KIAA1755 – Uncharacterized protein KIAA1755, Homo sapiens

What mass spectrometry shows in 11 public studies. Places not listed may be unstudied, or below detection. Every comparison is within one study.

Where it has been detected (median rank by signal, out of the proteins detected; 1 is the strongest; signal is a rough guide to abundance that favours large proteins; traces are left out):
- cerebral cortex  no. 2100 of 6200 (2 studies, 480 to 3600)
- aortic endothelial cells  no. 1700 of 3700 (1 study)
- SW620 cells  no. 3400 of 7200 (1 study)
- foreskin fibroblasts  no. 2800 of 4800 (1 study)
- iPSC-derived cardiomyocytes  no. 3500 of 6000 (1 study)
- embryoid bodies  no. 3200 of 4700 (1 study)
- MM.1S cells  no. 4000 of 7600 (2 studies, 2400 to 5700)
- articular chondrocytes  no. 4000 of 7200 (1 study)
- HUVEC  no. 3900 of 6500 (1 study)
- peripheral blood mononuclear cells  no. 4000 of 5900 (1 study)
- embryonic stem cells  no. 5600 of 9000 (1 study)

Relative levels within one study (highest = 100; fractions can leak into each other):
- foreskin fibroblasts 100, embryonic stem cells 52, embryoid bodies 43

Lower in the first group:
- Pladienolide B (1.5 nM, 48 h) vs untreated [human SW620 colorectal adenocarcinoma cells]: 1.3-fold (n=3)

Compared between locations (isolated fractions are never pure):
- foreskin fibroblasts vs HS980 embryonic stem cells [Homo sapiens]: 1.8-fold higher (n=3)